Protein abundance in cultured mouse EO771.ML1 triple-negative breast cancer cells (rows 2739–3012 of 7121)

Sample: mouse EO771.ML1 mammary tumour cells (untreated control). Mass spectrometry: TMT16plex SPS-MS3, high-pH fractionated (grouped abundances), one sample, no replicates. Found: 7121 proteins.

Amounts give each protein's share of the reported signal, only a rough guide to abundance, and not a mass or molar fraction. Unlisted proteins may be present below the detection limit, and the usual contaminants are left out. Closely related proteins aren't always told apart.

2739. Apip, Methylthioribulose-1-phosphate dehydratase: 100 ppm
2740. Ppp3ca, Protein phosphatase 3 catalytic subunit alpha: 100 ppm
2741. Ptges2, Prostaglandin E synthase 2: 100 ppm
2742. Katnb1, Katanin p80 WD40 repeat-containing subunit B1: 100 ppm
2743. Spcs3, Signal peptidase complex subunit 3: 100 ppm
2744. Cnot9, CCR4-NOT transcription complex subunit 9: 100 ppm
2745. Nhlrc2, NHL repeat containing 2: 100 ppm
2746. Tut4, Terminal uridylyltransferase 4: 100 ppm
2747. Kat7, Histone acetyltransferase: 100 ppm
2748. Ubqln4, Ubiquilin-4: 100 ppm
2749. Tars3, Threonine--tRNA ligase 2, cytoplasmic: 100 ppm
2750. Ppp4c, Serine/threonine-protein phosphatase 4 catalytic subunit: 100 ppm
2751. Mapk7, Mitogen-activated protein kinase 7: 100 ppm
2752. Clp1, Polyribonucleotide 5'-hydroxyl-kinase Clp1: 100 ppm
2753. Ascc2, Activating signal cointegrator 1 complex subunit 2: 100 ppm
2754. Ergic1, MKIAA1181 protein: 100 ppm
2755. Myg1, MYG1 exonuclease: 100 ppm
2756. Pex19, Peroxisomal biogenesis factor 19: 100 ppm
2757. Znf687, Zinc finger protein 687: 100 ppm
2758. Armc1, Armadillo repeat-containing protein 1: 100 ppm
2759. Rpl7l1, Uncharacterized protein: 100 ppm
2760. Mob4, MOB-like protein phocein: 100 ppm
2761. Polr2g, DNA-directed RNA polymerase II subunit RPB7: 100 ppm
2762. Atr, Serine/threonine-protein kinase ATR: 100 ppm
2763. Pofut2, Uncharacterized protein: 100 ppm
2764. Setd7, Histone-lysine N-methyltransferase SETD7: 100 ppm
2765. Haus6, HAUS augmin-like complex, subunit 6: 100 ppm
2766. Qrich1, Glutamine-rich protein 1: 100 ppm
2767. Kif2c, Kinesin-like protein KIF2C: 100 ppm
2768. Wdr77, Methylosome protein WDR77: 100 ppm
2769. Lrrc57, Uncharacterized protein: 100 ppm
2770. Elmo2, Engulfment and cell motility protein 2: 100 ppm
2771. Bag1, BAG family molecular chaperone regulator 1: 100 ppm
2772. Rasa1, RAS p21 protein activator 1: 100 ppm
2773. Ndufa8, NADH dehydrogenase [ubiquinone] 1 alpha subcomplex subunit 8: 100 ppm
2774. Mak16, Protein MAK16 homolog: 100 ppm
2775. Mrpl49, Large ribosomal subunit protein mL49: 100 ppm
2776. Atp6v0d1, V-type proton ATPase subunit: 100 ppm
2777. Orc4, Origin recognition complex subunit 4: 100 ppm
2778. Nin, Ninein: 100 ppm
2779. Dicer1, Endoribonuclease Dicer: 100 ppm
2780. Ankzf1, Ankyrin repeat and zinc finger domain-containing protein 1: 100 ppm
2781. Znf462, Zinc finger protein 462: 100 ppm
2782. Pin4, Peptidyl-prolyl cis-trans isomerase NIMA-interacting 4: 100 ppm
2783. Acaa2, 3-ketoacyl-CoA thiolase, mitochondrial: 100 ppm
2784. Pak1, Non-specific serine/threonine protein kinase: 100 ppm
2785. 1810009A15Rik, Uncharacterized protein C11orf98 homolog: 100 ppm
2786. Tcirg1, V-type proton ATPase subunit a: 100 ppm
2787. Trim3, Tripartite motif-containing protein 3: 100 ppm
2788. Ube2m, NEDD8-conjugating enzyme Ubc12: 100 ppm
2789. Pus3, tRNA pseudouridine(38/39) synthase: 100 ppm
2790. Cep110, Cep110 protein: 100 ppm
2791. Bax, Uncharacterized protein: 100 ppm
2792. Steep1, STING ER exit protein: 100 ppm
2793. Trim32, E3 ubiquitin-protein ligase TRIM32: 100 ppm
2794. Nfib, Nuclear factor 1: 100 ppm
2795. Serpinf1, Pigment epithelium-derived factor: 100 ppm
2796. Ubr3, E3 ubiquitin-protein ligase UBR3: 100 ppm
2797. Nucks1, Nuclear ubiquitous casein and cyclin-dependent kinase substrate 1: 100 ppm
2798. Akap13, A-kinase anchor protein 13: 100 ppm
2799. Rcl1, RNA 3'-terminal phosphate cyclase-like protein: 100 ppm
2800. Dcp1a, mRNA-decapping enzyme 1A: 100 ppm
2801. Prpsap1, MCG6846, isoform CRA_c: 100 ppm
2802. Rras2, Ras-related protein R-Ras2: 100 ppm
2803. Sumo3, SMT3 suppressor of mif two 3 homolog 3 (Yeast), isoform CRA_b: 100 ppm
2804. Rela, Transcription factor p65: 100 ppm
2805. Gale, UDP-glucose 4-epimerase: 100 ppm
2806. Lpin1, Phosphatidate phosphatase LPIN1: 100 ppm
2807. Stx18, Syntaxin-18: 100 ppm
2808. Dhx34, DEAH (Asp-Glu-Ala-His) box polypeptide 34: 100 ppm
2809. Hgh1, Protein HGH1 homolog: 100 ppm
2810. Parvb, Beta-parvin: 100 ppm
2811. Mis18bp1, Mis18-binding protein 1: 100 ppm
2812. Rhog, Ras homolog gene family, member G: 100 ppm
2813. Hmgcl, Hydroxymethylglutaryl-CoA lyase, mitochondrial: 100 ppm
2814. Nfx1, Transcriptional repressor NF-X1: 100 ppm
2815. Faf2, FAS-associated factor 2: 100 ppm
2816. Rap1gap, Rap1 GTPase-activating protein 1: 100 ppm
2817. Strbp, Spermatid perinuclear RNA-binding protein: 100 ppm
2818. Cmas, Cytidine monophospho-N-acetylneuraminic acid synthetase: 100 ppm
2819. Rfc5, AAA domain-containing protein: 100 ppm
2820. Cog1, Uncharacterized protein: 100 ppm
2821. Srfbp1, Serum response factor-binding protein 1: 100 ppm
2822. Nedd4l, E3 ubiquitin-protein ligase NEDD4-like: 100 ppm
2823. Znf830, Zinc finger protein 830: 100 ppm
2824. Tamm41, Phosphatidate cytidylyltransferase, mitochondrial: 100 ppm
2825. Ptcd2, Pentatricopeptide repeat-containing protein 2, mitochondrial: 100 ppm
2826. Eif1ad, Probable RNA-binding protein EIF1AD: 100 ppm
2827. Eif2b1, Eukaryotic translation initiation factor 2B, subunit 1 (Alpha): 100 ppm
2828. Trappc12, Trafficking protein particle complex subunit 12: 100 ppm
2829. Luc7l2, Uncharacterized protein: 100 ppm
2830. Dctn2, Dynactin 2: 100 ppm
2831. Fabp4, Fatty acid-binding protein, adipocyte: 99 ppm
2832. Tecr, Very-long-chain enoyl-CoA reductase: 99 ppm
2833. Man1b1, Endoplasmic reticulum mannosyl-oligosaccharide 1,2-alpha-mannosidase: 99 ppm
2834. Dnaaf5, Dynein axonemal assembly factor 5: 99 ppm
2835. Ctsz, Cathepsin Z: 99 ppm
2836. Smc5, Structural maintenance of chromosomes protein 5: 99 ppm
2837. Mtmr1, Phosphatidylinositol-3-phosphate phosphatase MTMR1: 99 ppm
2838. Lgals9, Galectin: 99 ppm
2839. Sqle, Squalene epoxidase: 99 ppm
2840. Krt8, Keratin, type II cytoskeletal 8: 99 ppm
2841. Sdf4, 45 kDa calcium-binding protein: 99 ppm
2842. Nexn, Nexilin: 99 ppm
2843. Notch1, Neurogenic locus notch homolog protein 1: 99 ppm
2844. H1f0, H15 domain-containing protein: 99 ppm
2845. Ece1, Endothelin-converting enzyme 1: 99 ppm
2846. Sema3a, Semaphorin-3A: 99 ppm
2847. Lcor, Ligand-dependent corepressor: 99 ppm
2848. Agpat4, 1-acyl-sn-glycerol-3-phosphate acyltransferase delta: 99 ppm
2849. Gstm2, Glutathione S-transferase Mu 2: 99 ppm
2850. Ubxn4, UBX domain containing 2, isoform CRA_a: 99 ppm
2851. Pabpn1, Polyadenylate-binding protein 2: 99 ppm
2852. Rabep2, Rab GTPase-binding effector protein 2: 99 ppm
2853. Cstf2, BetaCstF-64 variant 3: 99 ppm
2854. Hsd17b10, 3-hydroxyacyl-CoA dehydrogenase type-2: 99 ppm
2855. Fam118b, Protein FAM118B: 99 ppm
2856. Tbc1d1, TBC1 domain family member 1: 99 ppm
2857. D2Ertd750e, Small kinetochore-associated protein: 99 ppm
2858. Cpe, Carboxypeptidase E: 99 ppm
2859. Pex1, Peroxisomal ATPase PEX1: 99 ppm
2860. Fmnl3, Formin-like protein 3: 99 ppm
2861. Pgls, 6-phosphogluconolactonase: 98 ppm
2862. Filip1l, Filamin A-interacting protein 1-like: 98 ppm
2863. Grn, Uncharacterized protein: 98 ppm
2864. Rcor1, REST corepressor 1: 98 ppm
2865. Gfm2, Ribosome-releasing factor 2, mitochondrial: 98 ppm
2866. Alas1, 5-aminolevulinate synthase: 98 ppm
2867. Fancd2, Uncharacterized protein: 98 ppm
2868. Sepsecs, O-phosphoseryl-tRNA(Sec) selenium transferase: 98 ppm
2869. Sp3, Sp3: 98 ppm
2870. Ikbkg, NF-kappa-B essential modulator: 98 ppm
2871. Gins4, DNA replication complex GINS protein SLD5: 98 ppm
2872. Elp6, Elongator complex protein 6: 98 ppm
2873. Nap1l4, Nap1l4 protein: 98 ppm
2874. Ipo11, Importin-11: 98 ppm
2875. Tmem30a, Cell cycle control protein 50A: 98 ppm
2876. Lars2, Leucyl-tRNA synthetase, mitochondrial: 98 ppm
2877. Pebp1, MCG7941, isoform CRA_f: 97 ppm
2878. Crocc, Rootletin: 97 ppm
2879. Morf4l2, MRG domain-containing protein: 97 ppm
2880. Wdr11, Bromodomain and WD repeat domain containing 2, isoform CRA_a: 97 ppm
2881. Ewsr1, RNA-binding protein EWS: 97 ppm
2882. Dnaja3, DnaJ homolog subfamily A member 3, mitochondrial: 97 ppm
2883. Igbp1, Immunoglobulin-binding protein 1: 97 ppm
2884. Sap18, Histone deacetylase complex subunit SAP18: 97 ppm
2885. Rbm12b2, RNA-binding protein 12B-B: 97 ppm
2886. Nav3, Neuron navigator 3: 97 ppm
2887. Rhot2, Mitochondrial Rho GTPase 2: 97 ppm
2888. Gm45837, Phosphodiesterase: 97 ppm
2889. Pdcd2, Programmed cell death 2, isoform CRA_b: 97 ppm
2890. Txndc9, Thioredoxin domain-containing protein 9: 97 ppm
2891. Sncg, Gamma-synuclein: 97 ppm
2892. Ppig, Peptidyl-prolyl isomerase G (Cyclophilin G): 97 ppm
2893. Rufy2, RUN and FYVE domain-containing 2: 97 ppm
2894. Rhob, Rho-related GTP-binding protein RhoB: 97 ppm
2895. Psmb6, Proteasome subunit beta type-6: 97 ppm
2896. Wdr74, WD repeat-containing protein 74: 96 ppm
2897. Fkbpl, FK506-binding protein-like: 96 ppm
2898. Telo2, Telomere length regulation protein TEL2 homolog: 96 ppm
2899. Lsm12, Protein LSM12: 96 ppm
2900. Acy1, Aminoacylase-1: 96 ppm
2901. Ndufaf4, NADH dehydrogenase [ubiquinone] 1 alpha subcomplex assembly factor 4: 96 ppm
2902. Wasl, Actin nucleation-promoting factor WASL: 96 ppm
2903. Capns1, Calpain small subunit 1: 96 ppm
2904. Fkbp11, Peptidyl-prolyl cis-trans isomerase FKBP11: 96 ppm
2905. Pus7l, Pseudouridylate synthase PUS7L: 96 ppm
2906. Commd8, COMM domain containing 8: 96 ppm
2907. Bckdha, 2-oxoisovalerate dehydrogenase subunit alpha: 96 ppm
2908. Ppp1r9b, Neurabin-2: 96 ppm
2909. Acss2, Acetyl-coenzyme A synthetase, cytoplasmic: 96 ppm
2910. Cblb, E3 ubiquitin-protein ligase CBL-B: 96 ppm
2911. Fads2, Acyl-CoA 6-desaturase: 96 ppm
2912. Rasa4, Ras GTPase-activating protein 4: 96 ppm
2913. Znrd2, Protein ZNRD2: 96 ppm
2914. Sh3pxd2b, SH3 and PX domains 2B: 96 ppm
2915. Strn4, Striatin-4: 96 ppm
2916. Mto1, 5-taurinomethyluridine-[tRNA] synthase subunit MTO1, mitochondrial: 96 ppm
2917. Trpv2, Transient receptor potential cation channel subfamily V member 2: 96 ppm
2918. Ndufaf7, Protein arginine methyltransferase NDUFAF7, mitochondrial: 96 ppm
2919. Pspc1, Paraspeckle component 1: 96 ppm
2920. Tmem33, Transmembrane protein 33: 96 ppm
2921. Dcaf5, WD_REPEATS_REGION domain-containing protein: 96 ppm
2922. Snx4, Sorting nexin-4: 96 ppm
2923. Actr8, Actin-related protein 8: 96 ppm
2924. Clu, Clusterin: 96 ppm
2925. Cbl, E3 ubiquitin-protein ligase CBL: 96 ppm
2926. Ssbp1, Single-stranded DNA binding protein 1: 96 ppm
2927. Lactb2, Endoribonuclease LACTB2: 95 ppm
2928. Nt5c, 5'(3')-deoxyribonucleotidase, cytosolic type: 95 ppm
2929. Sri, Sorcin: 95 ppm
2930. Snu13, NHP2-like protein 1: 95 ppm
2931. Poglut3, Protein O-glucosyltransferase 3: 95 ppm
2932. Insr, Tyrosine-protein kinase receptor: 95 ppm
2933. Ddi2, Protein DDI1 homolog 2: 95 ppm
2934. Ndufa2, NADH dehydrogenase [ubiquinone] 1 alpha subcomplex subunit 2: 95 ppm
2935. Orc5, Origin recognition complex subunit 5: 95 ppm
2936. Serinc1, Axotomy induced glycoprotein 2: 95 ppm
2937. Mrpl41, Large ribosomal subunit protein mL41: 95 ppm
2938. Unc119b, Protein unc-119 homolog B: 95 ppm
2939. Trmt1, tRNA (guanine(26)-N(2))-dimethyltransferase: 95 ppm
2940. Ttf1, Transcription termination factor 1: 95 ppm
2941. Asap2, MKIAA0400 protein: 95 ppm
2942. Zbtb10, Zinc finger and BTB domain-containing 10: 95 ppm
2943. Ap1m1, AP-1 complex subunit mu-1: 95 ppm
2944. Alg5, Glyco_trans_2-like domain-containing protein: 95 ppm
2945. Rrs1, Ribosome biogenesis regulatory protein: 95 ppm
2946. Lsm4, U6 snRNA-associated Sm-like protein LSm4: 95 ppm
2947. Qtrt2, Queuine tRNA-ribosyltransferase accessory subunit 2: 95 ppm
2948. Morc1, MORC family CW-type zinc finger protein 1: 95 ppm
2949. Orc2, Origin recognition complex, subunit 2-like (S. cerevisiae): 95 ppm
2950. Specc1l, Cytospin-A: 95 ppm
2951. Lyn, Tyrosine-protein kinase: 95 ppm
2952. Sil1, Nucleotide exchange factor SIL1: 95 ppm
2953. Gbp7, Guanylate-binding protein 7: 95 ppm
2954. Mrpl13, Mrpl13 protein: 94 ppm
2955. Snrnp40, U5 small nuclear ribonucleoprotein 40 kDa protein: 94 ppm
2956. Dus2, tRNA-dihydrouridine(20) synthase [NAD(P)+]-like: 94 ppm
2957. Ube2g1, Ubiquitin-conjugating enzyme E2 G1: 94 ppm
2958. Dync1li2, Cytoplasmic dynein 1 light intermediate chain 2: 94 ppm
2959. BC031181, UPF0729 protein C18orf32 homolog: 94 ppm
2960. Emc8, ER membrane protein complex subunit 8: 94 ppm
2961. Nxn, Nucleoredoxin: 94 ppm
2962. Tbce, Tubulin-specific chaperone E: 94 ppm
2963. Ndufaf2, Uncharacterized protein: 94 ppm
2964. Srp9, Signal recognition particle 9 kDa protein: 94 ppm
2965. Gtf3c2, General transcription factor 3C polypeptide 2: 94 ppm
2966. Mrps23, Small ribosomal subunit protein mS23: 94 ppm
2967. Dbr1, Lariat debranching enzyme: 94 ppm
2968. Zmpste24, CAAX prenyl protease 1 homolog: 94 ppm
2969. Gripap1, GRIP1-associated protein 1: 94 ppm
2970. Gga1, ADP-ribosylation factor-binding protein GGA1: 94 ppm
2971. Dvl2, Segment polarity protein dishevelled homolog DVL-2: 94 ppm
2972. Pum1, Pumilio homolog 1: 94 ppm
2973. Rpl29, Large ribosomal subunit protein eL29: 93 ppm
2974. Wdr45b, WD repeat domain phosphoinositide-interacting protein 3: 93 ppm
2975. Tle3, Transducin-like enhancer protein 3: 93 ppm
2976. Cr1l, Complement component receptor 1-like protein: 93 ppm
2977. Phactr4, Phosphatase and actin regulator 4: 93 ppm
2978. Syde1, Rho GTPase-activating protein SYDE1: 93 ppm
2979. S100a13, S100 calcium binding protein A13: 93 ppm
2980. P3h1, Prolyl 3-hydroxylase 1: 93 ppm
2981. Nrbp1, Protein kinase domain-containing protein: 93 ppm
2982. Lcmt1, Leucine carboxyl methyltransferase 1: 93 ppm
2983. Ifrd2, Interferon-related developmental regulator 2: 93 ppm
2984. Ndufa12, NADH dehydrogenase [ubiquinone] 1 alpha subcomplex subunit 12: 93 ppm
2985. Wdr45, WD repeat domain phosphoinositide-interacting protein 4: 93 ppm
2986. N4bp1, NEDD4-binding protein 1: 93 ppm
2987. Abcb7, Iron-sulfur clusters transporter ABCB7, mitochondrial: 93 ppm
2988. Khdc4, KH homology domain-containing protein 4: 93 ppm
2989. Acot8, Acyl-CoA thioesterase 8, isoform CRA_c: 93 ppm
2990. Ndufa4, Cytochrome c oxidase subunit NDUFA4: 93 ppm
2991. Mob1b, MOB kinase activator 1B: 93 ppm
2992. Uchl3, Ubiquitin carboxyl-terminal hydrolase isozyme L3: 93 ppm
2993. B3glct, Beta-1,3-glucosyltransferase: 93 ppm
2994. Ppm1b, Ppm1b protein: 93 ppm
2995. Thbs2, Thrombospondin-2: 93 ppm
2996. Rere, Arginine-glutamic acid dipeptide repeats protein: 93 ppm
2997. Pkn1, Serine/threonine-protein kinase N1: 93 ppm
2998. Ppif, Peptidyl-prolyl cis-trans isomerase F, mitochondrial: 92 ppm
2999. Ndufs2, NADH dehydrogenase [ubiquinone] iron-sulfur protein 2, mitochondrial: 92 ppm
3000. Pla2g4a, Phospholipase A2: 92 ppm
3001. Cd47, Leukocyte surface antigen CD47: 92 ppm
3002. Yju2, Splicing factor YJU2: 92 ppm
3003. Mark3, MAP/microtubule affinity-regulating kinase 3: 92 ppm
3004. Nr2c2, Nuclear receptor subfamily 2 group C member 2: 92 ppm
3005. Mrpl39, Large ribosomal subunit protein mL39: 92 ppm
3006. Ing3, Inhibitor of growth protein: 92 ppm
3007. Cyc1, Cytochrome c1, heme protein, mitochondrial: 92 ppm
3008. Dnajb12, DnaJ homolog subfamily B member 12: 92 ppm
3009. Smad4, Mothers against decapentaplegic homolog: 92 ppm
3010. Idh3g, Isocitrate dehydrogenase: 92 ppm
3011. Sptlc1, Aminotran_1_2 domain-containing protein: 92 ppm
3012. Dnajc1, DnaJ homolog subfamily C member 1: 92 ppm